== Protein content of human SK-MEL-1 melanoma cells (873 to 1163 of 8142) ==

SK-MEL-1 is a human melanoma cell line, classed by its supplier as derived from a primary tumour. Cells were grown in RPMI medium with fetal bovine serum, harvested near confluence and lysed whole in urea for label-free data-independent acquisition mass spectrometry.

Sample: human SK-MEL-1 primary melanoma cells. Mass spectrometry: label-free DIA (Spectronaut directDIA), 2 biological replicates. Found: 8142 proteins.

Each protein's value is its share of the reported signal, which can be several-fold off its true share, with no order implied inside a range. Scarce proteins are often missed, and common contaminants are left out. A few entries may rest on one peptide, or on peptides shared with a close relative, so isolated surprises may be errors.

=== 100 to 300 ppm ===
  ABHD10 Palmitoyl-protein thioesterase ABHD10, mitochondrial [Q9NUJ1]
  ACIN1 Apoptotic chromatin condensation inducer in the nucleus [Q9UKV3]
  ADD1 Alpha-adducin [P35611]
  ADGRF3 Adhesion G-protein coupled receptor F3 [Q8IZF5]
  ADSS2 Adenylosuccinate synthetase isozyme 2 [P30520]
  AHCYL2 Adenosylhomocysteinase 3 [Q96HN2]
  AIMP1 Aminoacyl tRNA synthase complex-interacting multifunctional protein 1 [Q12904]
  AK1 Adenylate kinase isoenzyme 1 [P00568]
  AK3 GTP:AMP phosphotransferase AK3, mitochondrial [Q9UIJ7]
  AK5 Adenylate kinase isoenzyme 5 [Q9Y6K8]
  AKAP12 A-kinase anchor protein 12 [Q02952]
  AKR7A2 Aflatoxin B1 aldehyde reductase member 2 [O43488]
  ALDH4A1 Delta-1-pyrroline-5-carboxylate dehydrogenase, mitochondrial [P30038]
  ANP32B Acidic leucine-rich nuclear phosphoprotein 32 family member B [Q92688]
  ANP32E Acidic leucine-rich nuclear phosphoprotein 32 family member E [Q9BTT0]
  ANXA7 Annexin A7 [P20073]
  AP1G1 AP-1 complex subunit gamma-1 [O43747]
  AP1M1 AP-1 complex subunit mu-1 [Q9BXS5]
  AP3B1 AP-3 complex subunit beta-1 [O00203]
  APOE Apolipoprotein E [P02649]
  ARCN1 Coatomer subunit delta [P48444]
  ARF6 ADP-ribosylation factor 6 [P62330]
  ARFGAP1 ADP-ribosylation factor GTPase-activating protein 1 [Q8N6T3]
  ARL3 ADP-ribosylation factor-like protein 3 [P36405]
  ARPC2 Actin-related protein 2/3 complex subunit 2 [O15144]
  ARPP19 cAMP-regulated phosphoprotein 19 [P56211]
  ASMTL Probable bifunctional dTTP/UTP pyrophosphatase/methyltransferase protein [O95671]
  ATG3 Ubiquitin-like-conjugating enzyme ATG3 [Q9NT62]
  ATP2A2 Sarcoplasmic/endoplasmic reticulum calcium ATPase 2 [P16615]
  ATP6AP1 V-type proton ATPase subunit S1 [Q15904]
  ATP6V1H V-type proton ATPase subunit H [Q9UI12]
  ATXN10 Ataxin-10 [Q9UBB4]
  BAG6 Large proline-rich protein BAG6 [P46379]
  BCLAF1 Bcl-2-associated transcription factor 1 [Q9NYF8]
  BLMH Bleomycin hydrolase [Q13867]
  CACNG6 Voltage-dependent calcium channel gamma-6 subunit [Q9BXT2]
  CALD1 Caldesmon [Q05682]
  CAPNS1 Calpain small subunit 1 [P04632]
  CAVIN3 Caveolae-associated protein 3 [Q969G5]
  CBFB Core-binding factor subunit beta [Q13951]
  CD59 CD59 glycoprotein [P13987]
  CDC42 Cell division control protein 42 homolog [P60953]
  CDV3 Protein CDV3 homolog [Q9UKY7]
  CHCHD2 Coiled-coil-helix-coiled-coil-helix domain-containing protein 2 [Q9Y6H1]
  CHCHD3 MICOS complex subunit MIC19 [Q9NX63]
  CHD4 Chromodomain-helicase-DNA-binding protein 4 [Q14839]
  CHP1 Calcineurin B homologous protein 1 [Q99653]
  CLIC4 Chloride intracellular channel protein 4 [Q9Y696]
  CLINT1 Clathrin interactor 1 [Q14677]
  CLNS1A Methylosome subunit pICln [P54105]
  CMPK1 UMP-CMP kinase [P30085]
  CMTM3 CKLF-like MARVEL transmembrane domain-containing protein 3 [Q96MX0]
  COPB1 Coatomer subunit beta [P53618]
  COPG1 Coatomer subunit gamma-1 [Q9Y678]
  COPS4 COP9 signalosome complex subunit 4 [Q9BT78]
  COPS8 COP9 signalosome complex subunit 8 [Q99627]
  COPZ1 Coatomer subunit zeta-1 [P61923]
  COX6C Cytochrome c oxidase subunit 6C [P09669]
  CPNE8 Copine-8 [Q86YQ8]
  CPSF6 Cleavage and polyadenylation specificity factor subunit 6 [Q16630]
  CRKL Crk-like protein [P46109]
  CSTF2T Cleavage stimulation factor subunit 2 tau variant [Q9H0L4]
  CTNNA1 Catenin alpha-1 [P35221]
  CTPS1 CTP synthase 1 [P17812]
  CYGB Cytoglobin [Q8WWM9]
  CYRIB CYFIP-related Rac1 interactor B [Q9NUQ9]
  DAP3 Small ribosomal subunit protein mS29 [P51398]
  DBN1 Drebrin [Q16643]
  DCPS m7GpppX diphosphatase [Q96C86]
  DDX1 ATP-dependent RNA helicase DDX1 [Q92499]
  DDX42 ATP-dependent RNA helicase DDX42 [Q86XP3]
  DNAJB1 DnaJ homolog subfamily B member 1 [P25685]
  DNAJB11 DnaJ homolog subfamily B member 11 [Q9UBS4]
  DPY30 Protein dpy-30 homolog [Q9C005]
  DPYSL3 Dihydropyrimidinase-related protein 3 [Q14195]
  DRG1 Developmentally-regulated GTP-binding protein 1 [Q9Y295]
  ECH1 Delta(3,5)-Delta(2,4)-dienoyl-CoA isomerase, mitochondrial [Q13011]
  EIF1 Eukaryotic translation initiation factor 1 [P41567]
  EIF1AY Eukaryotic translation initiation factor 1A, Y-chromosomal [O14602]
  EIF2A Eukaryotic translation initiation factor 2A [Q9BY44]
  EIF3D Eukaryotic translation initiation factor 3 subunit D [O15371]
  EIF3E Eukaryotic translation initiation factor 3 subunit E [P60228]
  EIF3I Eukaryotic translation initiation factor 3 subunit I [Q13347]
  EIF3J Eukaryotic translation initiation factor 3 subunit J [O75822]
  EIF3K Eukaryotic translation initiation factor 3 subunit K [Q9UBQ5]
  EIF3L Eukaryotic translation initiation factor 3 subunit L [Q9Y262]
  EIF4E Eukaryotic translation initiation factor 4E [P06730]
  EIF4EBP1 Eukaryotic translation initiation factor 4E-binding protein 1 [Q13541]
  EIF5B Eukaryotic translation initiation factor 5B [O60841]
  ELOC Elongin-C [Q15369]
  ENSA Alpha-endosulfine [O43768]
  ERO1A ERO1-like protein alpha [Q96HE7]
  EZR Ezrin [P15311]
  FAM114A1 Protein NOXP20 [Q8IWE2]
  FAM162A Protein FAM162A [Q96A26]
  FAM98A Protein FAM98A [Q8NCA5]
  FAM98B Protein FAM98B [Q52LJ0]
  FBL rRNA 2'-O-methyltransferase fibrillarin [P22087]
  FKBP1A Peptidyl-prolyl cis-trans isomerase FKBP1A [P62942]
  FLOT2 Flotillin-2 [Q14254]
  FXR1 RNA-binding protein FXR1 [P51114]
  G3BP2 Ras GTPase-activating protein-binding protein 2 [Q9UN86]
  GBE1 1,4-alpha-glucan-branching enzyme [Q04446]
  GDF15 Growth/differentiation factor 15 [Q99988]
  GLOD4 Glyoxalase domain-containing protein 4 [Q9HC38]
  GMPR GMP reductase 1 [P36959]
  GNPDA1 Glucosamine-6-phosphate deaminase 1 [P46926]
  GORASP2 Golgi reassembly-stacking protein 2 [Q9H8Y8]
  GRSF1 G-rich sequence factor 1 [Q12849]
  H1-1 Histone H1.1 [Q02539]
  H1-10 Histone H1.10 [Q92522]
  HACD3 Very-long-chain (3R)-3-hydroxyacyl-CoA dehydratase 3 [Q9P035]
  HAGH Hydroxyacylglutathione hydrolase, mitochondrial [Q16775]
  HDAC2 Histone deacetylase 2 [Q92769]
  HDGF Hepatoma-derived growth factor [P51858]
  HDGFL2 Hepatoma-derived growth factor-related protein 2 [Q7Z4V5]
  HEXA Beta-hexosaminidase subunit alpha [P06865]
  HEXB Beta-hexosaminidase subunit beta [P07686]
  HIGD1A HIG1 domain family member 1A, mitochondrial [Q9Y241]
  HLA-A HLA class I histocompatibility antigen, A alpha chain [P04439]
  HM13 Signal peptide peptidase [Q8TCT9]
  HNRNPUL1 Heterogeneous nuclear ribonucleoprotein U-like protein 1 [Q9BUJ2]
  HSD17B4 Peroxisomal multifunctional enzyme type 2 [P51659]
  HSP90AA4P Putative heat shock protein HSP 90-alpha A4 [Q58FG1]
  IGF2BP3 Insulin-like growth factor 2 mRNA-binding protein 3 [O00425]
  KIF21B Kinesin-like protein KIF21B [O75037]
  KPNA6 Importin subunit alpha-7 [O60684]
  KSR1 Kinase suppressor of Ras 1 [Q8IVT5]
  LAMTOR1 Ragulator complex protein LAMTOR1 [Q6IAA8]
  LPCAT2 Lysophosphatidylcholine acyltransferase 2 [Q7L5N7]
  LPXN Leupaxin [O60711]
  LRRC47 Leucine-rich repeat-containing protein 47 [Q8N1G4]
  LSM2 U6 snRNA-associated Sm-like protein LSm2 [Q9Y333]
  LYPLA1 Acyl-protein thioesterase 1 [O75608]
  MAGOHB Protein mago nashi homolog 2 [Q96A72]
  MANF Mesencephalic astrocyte-derived neurotrophic factor [P55145]
  MAP2K2 Dual specificity mitogen-activated protein kinase kinase 2 [P36507]
  MARCKSL1 MARCKS-related protein [P49006]
  MB21D2 Nucleotidyltransferase MB21D2 [Q8IYB1]
  MCTS1 Malignant T-cell-amplified sequence 1 [Q9ULC4]
  MESD LRP chaperone MESD [Q14696]
  MFF Mitochondrial fission factor [Q9GZY8]
  MIEN1 Migration and invasion enhancer 1 [Q9BRT3]
  MLANA Melanoma antigen recognized by T-cells 1 [Q16655]
  MMUT Methylmalonyl-CoA mutase, mitochondrial [P22033]
  MRPL17 Large ribosomal subunit protein bL17m [Q9NRX2]
  MSI2 RNA-binding protein Musashi homolog 2 [Q96DH6]
  MTAP S-methyl-5'-thioadenosine phosphorylase [Q13126]
  MTDH Protein LYRIC [Q86UE4]
  MYDGF Myeloid-derived growth factor [Q969H8]
  NANS N-acetylneuraminate-9-phosphate synthase [Q9NR45]
  NAPA Alpha-soluble NSF attachment protein [P54920]
  NASP Nuclear autoantigenic sperm protein [P49321]
  NDUFAF2 NADH dehydrogenase [ubiquinone] 1 alpha subcomplex assembly factor 2 [Q8N183]
  NDUFB11 NADH dehydrogenase [ubiquinone] 1 beta subcomplex subunit 11, mitochondrial [Q9NX14]
  NDUFB4 NADH dehydrogenase [ubiquinone] 1 beta subcomplex subunit 4 [O95168]
  NDUFB8 NADH dehydrogenase [ubiquinone] 1 beta subcomplex subunit 8, mitochondrial [O95169]
  NDUFB9 NADH dehydrogenase [ubiquinone] 1 beta subcomplex subunit 9 [Q9Y6M9]
  NDUFS1 NADH-ubiquinone oxidoreductase 75 kDa subunit, mitochondrial [P28331]
  NDUFS5 NADH dehydrogenase [ubiquinone] iron-sulfur protein 5 [O43920]
  NEDD8 Ubiquitin-like protein NEDD8 [Q15843]
  NHERF1 Na(+)/H(+) exchange regulatory cofactor NHE-RF1 [O14745]
  NIPSNAP2 Protein NipSnap homolog 2 [O75323]
  NKIRAS1 NF-kappa-B inhibitor-interacting Ras-like protein 1 [Q9NYS0]
  NPLOC4 Nuclear protein localization protein 4 homolog [Q8TAT6]
  NSDHL Sterol-4-alpha-carboxylate 3-dehydrogenase, decarboxylating [Q15738]
  NUCB1 Nucleobindin-1 [Q02818]
  NUDT5 ADP-sugar pyrophosphatase [Q9UKK9]
  NUP93 Nuclear pore complex protein Nup93 [Q8N1F7]
  OGDH 2-oxoglutarate dehydrogenase complex component E1 [Q02218]
  PABPN1 Polyadenylate-binding protein 2 [Q86U42]
  PAIP1 Polyadenylate-binding protein-interacting protein 1 [Q9H074]
  PAK2 Serine/threonine-protein kinase PAK 2 [Q13177]
  PBDC1 Protein PBDC1 [Q9BVG4]
  PBK Lymphokine-activated killer T-cell-originated protein kinase [Q96KB5]
  PCMT1 Protein-L-isoaspartate(D-aspartate) O-methyltransferase [P22061]
  PDCD5 Programmed cell death protein 5 [O14737]
  PDHX Pyruvate dehydrogenase protein X component, mitochondrial [O00330]
  PFDN2 Prefoldin subunit 2 [Q9UHV9]
  PFDN4 Prefoldin subunit 4 [Q9NQP4]
  PGRMC1 Membrane-associated progesterone receptor component 1 [O00264]
  PIR Pirin [O00625]
  PLEC Plectin [Q15149]
  PLP2 Proteolipid protein 2 [Q04941]
  PMPCA Mitochondrial-processing peptidase subunit alpha [Q10713]
  PNPO Pyridoxine-5'-phosphate oxidase [Q9NVS9]
  PPA1 Inorganic pyrophosphatase [Q15181]
  PPP1CB Serine/threonine-protein phosphatase PP1-beta catalytic subunit [P62140]
  PPP1R7 Protein phosphatase 1 regulatory subunit 7 [Q15435]
  PPP3CA Protein phosphatase 3 catalytic subunit alpha [Q08209]
  PQBP1 Polyglutamine-binding protein 1 [O60828]
  PRDX4 Peroxiredoxin-4 [Q13162]
  PSMC1 26S proteasome regulatory subunit 4 [P62191]
  PSMC2 26S proteasome regulatory subunit 7 [P35998]
  PSMD9 26S proteasome non-ATPase regulatory subunit 9 [O00233]
  PSME2 Proteasome activator complex subunit 2 [Q9UL46]
  PTMS Parathymosin [P20962]
  PYCR2 Pyrroline-5-carboxylate reductase 2 [Q96C36]
  RAB10 Ras-related protein Rab-10 [P61026]
  RAB11FIP1 Rab11 family-interacting protein 1 [Q6WKZ4]
  RAB1A Ras-related protein Rab-1A [P62820]
  RAB6A Ras-related protein Rab-6A [P20340]
  RAI1 Retinoic acid-induced protein 1 [Q7Z5J4]
  RALB Ras-related protein Ral-B [P11234]
  RARS1 Arginine--tRNA ligase, cytoplasmic [P54136]
  RBM8A RNA-binding protein 8A [Q9Y5S9]
  RBX1 E3 ubiquitin-protein ligase RBX1 [P62877]
  RCC1 Regulator of chromosome condensation [P18754]
  RER1 Protein RER1 [O15258]
  RFC2 Replication factor C subunit 2 [P35250]
  RGS10 Regulator of G-protein signaling 10 [O43665]
  RNPEP Aminopeptidase B [Q9H4A4]
  RNPS1 RNA-binding protein with serine-rich domain 1 [Q15287]
  RPA1 Replication protein A 70 kDa DNA-binding subunit [P27694]
  RPL26 Large ribosomal subunit protein uL24 [P61254]
  RPRD1B Regulation of nuclear pre-mRNA domain-containing protein 1B [Q9NQG5]
  RPS15 Small ribosomal subunit protein uS19 [P62841]
  RPS23 Small ribosomal subunit protein uS12 [P62266]
  RRM2 Ribonucleoside-diphosphate reductase subunit M2 [P31350]
  RRS1 Ribosome biogenesis regulatory protein homolog [Q15050]
  RTRAF RNA transcription, translation and transport factor protein [Q9Y224]
  S100B Protein S100-B [P04271]
  SAFB Scaffold attachment factor B1 [Q15424]
  SAMM50 Sorting and assembly machinery component 50 homolog [Q9Y512]
  SEC13 Protein SEC13 homolog [P55735]
  SEC22B Vesicle-trafficking protein SEC22b [O75396]
  SEC31A Protein transport protein Sec31A [O94979]
  SEPTIN11 Septin-11 [Q9NVA2]
  SF3A1 Splicing factor 3A subunit 1 [Q15459]
  SF3A3 Splicing factor 3A subunit 3 [Q12874]
  SH3KBP1 SH3 domain-containing kinase-binding protein 1 [Q96B97]
  SLC7A5 Large neutral amino acids transporter small subunit 1 [Q01650]
  SMAP Small acidic protein [O00193]
  SMC3 Structural maintenance of chromosomes protein 3 [Q9UQE7]
  SMC4 Structural maintenance of chromosomes protein 4 [Q9NTJ3]
  SNRNP200 U5 small nuclear ribonucleoprotein 200 kDa helicase [O75643]
  SNRPE Small nuclear ribonucleoprotein E [P62304]
  SNRPF Small nuclear ribonucleoprotein F [P62306]
  SNX3 Sorting nexin-3 [O60493]
  SRP68 Signal recognition particle subunit SRP68 [Q9UHB9]
  SRRT Serrate RNA effector molecule homolog [Q9BXP5]
  SRSF11 Serine/arginine-rich splicing factor 11 [Q05519]
  STAT1 Signal transducer and activator of transcription 1-alpha/beta [P42224]
  STAU1 Double-stranded RNA-binding protein Staufen homolog 1 [O95793]
  STK24 Serine/threonine-protein kinase 24 [Q9Y6E0]
  SUCLG1 Succinate--CoA ligase [ADP/GDP-forming] subunit alpha, mitochondrial [P53597]
  SUCLG2 Succinate--CoA ligase [GDP-forming] subunit beta, mitochondrial [Q96I99]
  SYPL1 Synaptophysin-like protein 1 [Q16563]
  TAGLN2 Transgelin-2 [P37802]
  TARDBP TAR DNA-binding protein 43 [Q13148]
  TBCD Tubulin-specific chaperone D [Q9BTW9]
  TCEA1 Transcription elongation factor A protein 1 [P23193]
  TES Testin [Q9UGI8]
  TIAL1 Nucleolysin TIAR [Q01085]
  TIMM44 Mitochondrial import inner membrane translocase subunit TIM44 [O43615]
  TIMM50 Mitochondrial import inner membrane translocase subunit TIM50 [Q3ZCQ8]
  TMED9 Transmembrane emp24 domain-containing protein 9 [Q9BVK6]
  TMEM109 Voltage-gated monoatomic cation channel TMEM109 [Q9BVC6]
  TMOD3 Tropomodulin-3 [Q9NYL9]
  TMSB15A/TMSB15B Thymosin beta-15A [P0CG34]
  TNPO1 Transportin-1 [Q92973]
  TOLLIP Toll-interacting protein [Q9H0E2]
  TOMM20 Mitochondrial import receptor subunit TOM20 homolog [Q15388]
  TOMM40 Mitochondrial import receptor subunit TOM40 homolog [O96008]
  TPR Nucleoprotein TPR [P12270]
  TRIM25 E3 ubiquitin/ISG15 ligase TRIM25 [Q14258]
  TRMT112 Multifunctional methyltransferase subunit TRM112-like protein [Q9UI30]
  TRPV2 Transient receptor potential cation channel subfamily V member 2 [Q9Y5S1]
  TSPAN3 Tetraspanin-3 [O60637]
  TUBA8 Tubulin alpha-8 chain [Q9NY65]
  TUBB3 Tubulin beta-3 chain [Q13509]
  TXNRD1 Thioredoxin reductase 1, cytoplasmic [Q16881]
  U2AF1 Splicing factor U2AF 35 kDa subunit [Q01081]
  UBE2D2 Ubiquitin-conjugating enzyme E2 D2 [P62837]
  UBE2V2 Ubiquitin-conjugating enzyme E2 variant 2 [Q15819]
  UGP2 UTP--glucose-1-phosphate uridylyltransferase [Q16851]
  UPF1 Regulator of nonsense transcripts 1 [Q92900]
  USO1 General vesicular transport factor p115 [O60763]
  VAMP3 Vesicle-associated membrane protein 3 [Q15836]
  VPS26A Vacuolar protein sorting-associated protein 26A [O75436]
  VPS4B Vacuolar protein sorting-associated protein 4B [O75351]
  WASL Actin nucleation-promoting factor WASL [O00401]
  WDFY1 WD repeat and FYVE domain-containing protein 1 [Q8IWB7]
  WDR77 Methylosome protein WDR77 [Q9BQA1]
  WFS1 Wolframin [O76024]
  WIPF1 WAS/WASL-interacting protein family member 1 [O43516]
  WNK1 Serine/threonine-protein kinase WNK1 [Q9H4A3]
  XPO1 Exportin-1 [O14980]
  YES1 Tyrosine-protein kinase Yes [P07947]
  ZBTB37 Zinc finger and BTB domain-containing protein 37 [Q5TC79]
  ZNF207 BUB3-interacting and GLEBS motif-containing protein ZNF207 [O43670]